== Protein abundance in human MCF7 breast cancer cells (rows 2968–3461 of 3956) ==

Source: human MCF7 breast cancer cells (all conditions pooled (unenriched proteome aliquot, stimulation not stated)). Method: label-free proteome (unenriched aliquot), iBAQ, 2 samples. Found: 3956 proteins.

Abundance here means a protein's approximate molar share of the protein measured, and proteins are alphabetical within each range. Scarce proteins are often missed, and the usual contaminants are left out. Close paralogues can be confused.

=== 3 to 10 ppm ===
  AAAS [Q9NRG9]
  AARSD1 [Q9BTE6]
  ABCB10 [Q9NRK6]
  ABCC1 [P33527]
  ABCC3 [O15438]
  ACAD8 [Q9UKU7]
  ACAP2 [Q15057]
  ACIN1 [Q9UKV3]
  ACSS2 [Q9NR19]
  ADAT1 [Q9BUB4]
  AGL [P35573]
  AGRN [O00468]
  AIFM2 [Q9BRQ8]
  ALDH1A3 [P47895]
  ALDH3A1 [P30838]
  ALG5 [Q9Y673]
  AMFR [Q9UKV5]
  ANKFY1 [Q9P2R3]
  ANKHD1 [Q8IWZ3]
  ANKRD13A [Q8IZ07]
  ANKS1A [Q92625]
  ANKZF1 [Q9H8Y5]
  ANXA6 [P08133]
  ANXA8L1/ANXA8 [Q5VT79]
  APPL2 [Q8NEU8]
  AQR [O60306]
  ARHGAP12 [Q8IWW6]
  ARHGAP18 [Q8N392]
  ARID1A [O14497]
  ARL2BP [Q9Y2Y0]
  ARMC6 [Q6NXE6]
  ARMH3 [Q5T2E6]
  ARPIN/AP3S2 [Q7Z6K5]
  ARRB1 [P49407]
  AS3MT [Q9HBK9]
  ASAP1 [Q9ULH1]
  ASCC3 [Q8N3C0]
  ATXN2 [Q99700]
  AURKA [O14965]
  B4GALT7 [Q9UBV7]
  BAG1 [Q99933]
  BASP1 [P80723]
  BCAS1 [O75363]
  BCAS3 [Q9H6U6]
  BCKDK [O14874]
  BIRC6 [Q9NR09]
  BNIP2 [Q12982]
  BORCS5 [Q969J3]
  BPTF [Q12830]
  BRAF [P15056]
  BRAT1 [Q6PJG6]
  BSDC1 [Q9NW68]
  CALCOCO2 [Q13137]
  CALD1 [Q05682]
  CANT1 [Q8WVQ1]
  CAPN13 [Q6MZZ7]
  CASK [O14936]
  CCDC25 [Q86WR0]
  CCDC85C [A6NKD9]
  CCDC9 [Q9Y3X0]
  CCDC93 [Q567U6]
  CCDC97 [Q96F63]
  CCM2 [Q9BSQ5]
  CCNK [O75909]
  CDC27 [P30260]
  CDC42EP4 [Q9H3Q1]
  CDKN1B [P46527]
  CDS1 [Q92903]
  CDYL [Q9Y232]
  CFAP298 [P57076]
  CHCHD2/CHCHD2P9 [Q9Y6H1]
  CHMP7 [Q8WUX9]
  CHTF18 [Q8WVB6]
  CIAPIN1 [Q6FI81]
  CLASP2 [O75122]
  CLCC1 [Q96S66]
  CLIP1 [P30622]
  CLU [P10909]
  CNNM4 [Q6P4Q7]
  CNOT10 [Q9H9A5]
  COG1 [Q8WTW3]
  COL18A1 [P39060]
  CPS1 [P31327]
  CPSF2 [Q9P2I0]
  CRAT [P43155]
  CRBN [Q96SW2]
  CRYZL1 [O95825]
  CSNK1D [P48730]
  CTSZ [Q9UBR2]
  CTTNBP2NL [Q9P2B4]
  CTU2 [Q2VPK5]
  CUX1 [P39880]
  CWF19L2 [Q2TBE0]
  CYP20A1 [Q6UW02]
  CYP4F11 [Q9HBI6]
  DBT [P11182]
  DCAF1 [Q9Y4B6]
  DCAF5 [Q96JK2]
  DCP1A [Q9NPI6]
  DDX19B [Q9UMR2]
  DDX20 [Q9UHI6]
  DDX41 [Q9UJV9]
  DDX47 [Q9H0S4]
  DDX54 [Q8TDD1]
  DENR [O43583]
  DHPS [P49366]
  DHRS3 [O75911]
  DHX29 [Q7Z478]
  DHX30 [Q7L2E3]
  DLG3 [Q92796]
  DLGAP4 [Q9Y2H0]
  DNAAF10 [Q96MX6]
  DNAJC1 [Q96KC8]
  DNAJC13 [O75165]
  DNAJC21 [Q5F1R6]
  DNMBP [Q6XZF7]
  DOCK7 [Q96N67]
  DOLPP1 [Q86YN1]
  DPYSL5 [Q9BPU6]
  DSCC1 [Q9BVC3]
  DUS2 [Q9NX74]
  EARS2 [Q5JPH6]
  EGLN3/EGLN1 [Q9H6Z9]
  EI24 [O14681]
  EIF4G3 [O43432]
  EIPR1 [Q53HC9]
  EML4 [Q9HC35]
  ENDOG [Q14249]
  EPB41L1 [Q9H4G0]
  EPN2 [O95208]
  ERAL1 [O75616]
  ERI3 [O43414]
  EVPL [Q92817]
  EXOC1 [Q9NV70]
  EXOC8 [Q8IYI6]
  FAM114A1 [Q8IWE2]
  FAM118B [Q9BPY3]
  FAM234A [Q9H0X4]
  FAM83H [Q6ZRV2]
  FAM98C [Q17RN3]
  FGD6 [Q6ZV73]
  FHOD1 [Q9Y613]
  FKBP9/FKBP9P1 [O95302]
  FMNL2 [Q96PY5]
  FMR1 [Q06787]
  FNBP4 [Q8N3X1]
  FOXK2 [Q01167]
  FRK [P42685]
  GALM [Q96C23]
  GALNS [P34059]
  GALNT7 [Q86SF2]
  GFM2 [Q969S9]
  GFPT2 [O94808]
  GGA1 [Q9UJY5]
  GGA2 [Q9UJY4]
  GGA3 [Q9NZ52]
  GHDC [Q8N2G8]
  GIGYF2 [Q6Y7W6]
  GLCCI1 [Q86VQ1]
  GLMN [Q92990]
  GLYATL2 [Q8WU03]
  GNL3 [Q9BVP2]
  GOLGA3 [Q08378]
  GOPC [Q9HD26]
  GORASP2 [Q9H8Y8]
  GOSR1 [O95249]
  GPKOW [Q92917]
  GPT2 [Q8TD30]
  GSK3B [P49841]
  GTF3C4 [Q9UKN8]
  GTPBP1 [O00178]
  H6PD [O95479]
  HACL1 [Q9UJ83]
  HECTD4 [Q9Y4D8]
  HIRIP3 [Q9BW71]
  HLTF [Q14527]
  HOMER3 [Q9NSC5]
  HOOK1 [Q9UJC3]
  HOOK2 [Q96ED9]
  HPS6 [Q86YV9]
  HSD17B7 [P56937]
  HSD17B8 [Q92506]
  HSPA1L [P34931]
  HTT [P42858]
  ICAM1 [P05362]
  IGF2BP3 [O00425]
  IKBIP [Q70UQ0]
  IKBKB [O14920]
  ILK [Q13418]
  INTS13 [Q9NVM9]
  IPO8 [O15397]
  IRF2BP1 [Q8IU81]
  IRF2BP2 [Q7Z5L9]
  IRF2BPL [Q9H1B7]
  IRS1 [P35568]
  ITGA5 [P08648]
  ITGB5 [P18084]
  IVNS1ABP [Q9Y6Y0]
  KANK3 [Q6NY19]
  KCTD1/KCTD21 [Q719H9]
  KDM3B [Q7LBC6]
  KIAA1217 [Q5T5P2]
  KIF11 [P52732]
  KIF13B [Q9NQT8]
  KIF2C [Q99661]
  KMT2A [Q03164]
  KRR1 [Q13601]
  LARP4 [Q71RC2]
  LARS2 [Q15031]
  LAS1L [Q9Y4W2]
  LCLAT1 [Q6UWP7]
  LLGL1 [Q15334]
  LMCD1 [Q9NZU5]
  LMF2 [Q9BU23]
  LPP [Q93052]
  LRRFIP2 [Q9Y608]
  LRSAM1 [Q6UWE0]
  MAP1S [Q66K74]
  MAP3K2 [Q9Y2U5]
  MAP3K20 [Q9NYL2]
  MAP3K7 [O43318]
  MAPK13 [O15264]
  MARK2 [Q7KZI7]
  MBD2 [Q9UBB5]
  MCAT [Q8IVS2]
  MED10 [Q9BTT4]
  MED15 [Q96RN5]
  MED23 [Q9ULK4]
  MED24 [O75448]
  MED27 [Q6P2C8]
  MEPCE [Q7L2J0]
  METTL16 [Q86W50]
  METTL3 [Q86U44]
  MFSD10 [Q14728]
  MGAT1 [P26572]
  MGME1 [Q9BQP7]
  MIA2 [Q96PC5]
  MINK1 [Q8N4C8]
  MLH1 [P40692]
  MON1B [Q7L1V2]
  MPZL1 [O95297]
  MROH1 [Q8NDA8]
  MSTO1 [Q9BUK6]
  MTA3 [Q9BTC8]
  MTIF2 [P46199]
  MTM1 [Q13496]
  MTMR1 [Q13613]
  MTOR [P42345]
  MVB12A [Q96EY5]
  MYO1E [Q12965]
  MYO5C [Q9NQX4]
  NAA30 [Q147X3]
  NAA35 [Q5VZE5]
  NCAM2 [O15394]
  NCBP3 [Q53F19]
  NDUFAF7 [Q7L592]
  NECAP1 [Q8NC96]
  NEDD4L [Q96PU5]
  NFATC2IP [Q8NCF5]
  NFKB2 [Q00653]
  NOC3L [Q8WTT2]
  NQO2 [P16083]
  NRBF2 [Q96F24]
  NUDT16 [Q96DE0]
  NUDT9 [Q9BW91]
  NUFIP2 [Q7Z417]
  NUMBL [Q9Y6R0]
  NUP205 [Q92621]
  NUP50 [Q9UKX7]
  NUP88 [Q99567]
  NXF1 [Q9UBU9]
  OCLN [Q16625]
  OCRL [Q01968]
  OS9 [Q13438]
  OSBPL10 [Q9BXB5]
  OSBPL11 [Q9BXB4]
  OSMR [Q99650]
  PADI2 [Q9Y2J8]
  PANK4 [Q9NVE7]
  PANX1 [Q96RD7]
  PARD3 [Q8TEW0]
  PARP9 [Q8IXQ6]
  PAXBP1 [Q9Y5B6]
  PCID2 [Q5JVF3]
  PCYT2 [Q99447]
  PDP1 [Q9P0J1]
  PDZK1/PDZK1P1 [Q5T2W1]
  PEX19/DCAF8 [P40855]
  PFKFB2 [O60825]
  PI4KB [Q9UBF8]
  PIGK [Q92643]
  PIK3R4 [Q99570]
  PITPNC1 [Q9UKF7]
  PKN2 [Q16513]
  PLCG2 [P16885]
  PLEKHA7 [Q6IQ23]
  PLRG1 [O43660]
  PML [P29590]
  PNO1 [Q9NRX1]
  PNPLA4 [P41247]
  POGLUT3 [Q7Z4H8]
  POLR2A [P24928]
  POLR3F [Q9H1D9]
  POP1 [Q99575]
  PPFIA1 [Q13136]
  PPIP5K2 [O43314]
  PPOX [P50336]
  PPP2R1B [P30154]
  PPP2R5A [Q15172]
  PPP4R1 [Q8TF05]
  PRCC [Q92733]
  PREPL [Q4J6C6]
  PRIM2 [P49643]
  PRKAB1 [Q9Y478]
  PRKACB [P22694]
  PRKD2 [Q9BZL6]
  PRP4K [Q13523]
  PRPF39 [Q86UA1]
  PSMB8 [P28062]
  PTGFRN [Q9P2B2]
  PTK7 [Q13308]
  PTPN12 [Q05209]
  PTPN2 [P17706]
  PTPRK [Q15262]
  PUM1 [Q14671]
  PVR [P15151]
  PXDN [Q92626]
  PXMP4 [Q9Y6I8]
  PYGO2 [Q9BRQ0]
  QSOX2 [Q6ZRP7]
  RAB23 [Q9ULC3]
  RAB32 [Q13637]
  RAB3IP [Q96QF0]
  RAB4B [P61018]
  RAD9A [Q99638]
  RANBP10 [Q6VN20]
  RANBP2 [P49792]
  RAPH1 [Q70E73]
  RASA1 [P20936]
  RB1 [P06400]
  RBBP5 [Q15291]
  RBP1 [P09455]
  RDH13 [Q8NBN7]
  RETREG2 [Q8NC44]
  RHOT1 [Q8IXI2]
  RIMOC1 [A6NDU8]
  RMI2 [Q96E14]
  RNF213 [Q63HN8]
  RNF25 [Q96BH1]
  RPP25 [Q9BUL9]
  RPP40 [O75818]
  RPS6KA3 [P51812]
  RPS6KA4 [O75676]
  RRAGA/RRAGB [Q7L523]
  RRAGC/RRAGD [Q9HB90]
  RRAS2 [P62070]
  RRP12 [Q5JTH9]
  RSL1D1 [O76021]
  RUSF1 [Q96GQ5]
  S100A16 [Q96FQ6]
  SAAL1 [Q96ER3]
  SBNO1 [A3KN83]
  SCFD2 [Q8WU76]
  SCRN3 [Q0VDG4]
  SEC16A [O15027]
  SEC62 [Q99442]
  SEH1L [Q96EE3]
  SEMA3C [Q99985]
  SH3BP1 [Q9Y3L3]
  SH3GLB1 [Q9Y371]
  SIAE [Q9HAT2]
  SIRT5 [Q9NXA8]
  SKIC2 [Q15477]
  SKIC3 [Q6PGP7]
  SLC16A3 [O15427]
  SLC25A12 [O75746]
  SLC25A46 [Q96AG3]
  SLC44A1 [Q8WWI5]
  SLFN5 [Q08AF3]
  SLK [Q9H2G2]
  SMARCD2 [Q92925]
  SMPD4 [Q9NXE4]
  SON [P18583]
  SPATS2L [Q9NUQ6]
  SPC25 [Q9HBM1]
  SPTBN2 [O15020]
  SQSTM1 [Q13501]
  SRA1 [Q9HD15]
  SRC [P12931]
  SRGAP2/SRGAP2B [O75044]
  SRRM2 [Q9UQ35]
  SSH2 [Q76I76]
  ST14 [Q9Y5Y6]
  STAT2 [P52630]
  STAT5B/STAT5A [P51692]
  STIM1 [Q13586]
  STK11IP [Q8N1F8]
  STRIP1 [Q5VSL9]
  SUDS3 [Q9H7L9]
  SUPT6H [Q7KZ85]
  SYTL2 [Q9HCH5]
  SYTL4 [Q96C24]
  TAP2 [Q03519]
  TAPBP [O15533]
  TASOR2 [Q5VWN6]
  TBC1D23 [Q9NUY8]
  TBC1D5 [Q92609]
  TBK1 [Q9UHD2]
  TCAF1 [Q9Y4C2]
  TCOF1 [Q13428]
  TGM2 [P21980]
  TGOLN2 [O43493]
  THOC6 [Q86W42]
  THRAP3 [Q9Y2W1]
  TIMM8B [Q9Y5J9]
  TJP2 [Q9UDY2]
  TJP3 [O95049]
  TLK2 [Q86UE8]
  TMEM245 [Q9H330]
  TMEM63A [O94886]
  TMEM87A [Q8NBN3]
  TMEM87B [Q96K49]
  TMF1 [P82094]
  TMX2 [Q9Y320]
  TMX3 [Q96JJ7]
  TNKS1BP1 [Q9C0C2]
  TNPO3 [Q9Y5L0]
  TOMM5 [Q8N4H5]
  TOX4 [O94842]
  TP53BP2 [Q13625]
  TRAPPC12 [Q8WVT3]
  TRIM21 [P19474]
  TRIM56 [Q9BRZ2]
  TRMT2A [Q8IZ69]
  TRMT6 [Q9UJA5]
  TRUB1 [Q8WWH5]
  TSR3 [Q9UJK0]
  TTC4 [O95801]
  TUBGCP3 [Q96CW5]
  TXLNG [Q9NUQ3]
  TYMS [P04818]
  UBA3 [Q8TBC4]
  UBE2J1 [Q9Y385]
  UBR5 [O95071]
  UCK2 [Q9BZX2]
  UHRF1 [Q96T88]
  USE1 [Q9NZ43]
  USP32 [Q8NFA0]
  USP47 [Q96K76]
  VAC14 [Q08AM6]
  VANGL1 [Q8TAA9]
  VEZF1 [Q14119]
  VPS16 [Q9H269]
  VPS18 [Q9P253]
  VPS25 [Q9BRG1]
  VPS26B [Q4G0F5]
  VPS52 [Q8N1B4]
  VPS53 [Q5VIR6]
  VTI1B [Q9UEU0]
  VWA5A [O00534]
  WDFY1 [Q8IWB7]
  WDR12 [Q9GZL7]
  WDR48 [Q8TAF3]
  WIPI2 [Q9Y4P8]
  XIAP [P98170]
  XRN1 [Q8IZH2]
  YIPF6 [Q96EC8]
  YRDC [Q86U90]
  ZC3H11A [O75152]
  ZFR [Q96KR1]
  ZKSCAN1 [P17029]
  ZMYND8 [Q9ULU4]
  ZNF148 [Q9UQR1]
  ZNF622 [Q969S3]
  ZW10 [O43264]

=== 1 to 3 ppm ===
  AARS2 [Q5JTZ9]
  AGFG1 [P52594]
  ATP9A [O75110]
  BAIAP2L1 [Q9UHR4]
  BICD2 [Q8TD16]
  DTX3L [Q8TDB6]
  ELF3/EHF [P78545]
  ENDOD1 [O94919]
  FFAR4 [Q5NUL3]
  FXR2 [P51116]
  INTS2 [Q9H0H0]
  LPCAT2 [Q7L5N7]
  MFN2 [O95140]
  NUP214 [P35658]
  PES1 [O00541]
  TRIP4 [Q15650]
  VPS51 [Q9UID3]
  WDR43 [Q15061]
  XXYLT1 [Q8NBI6]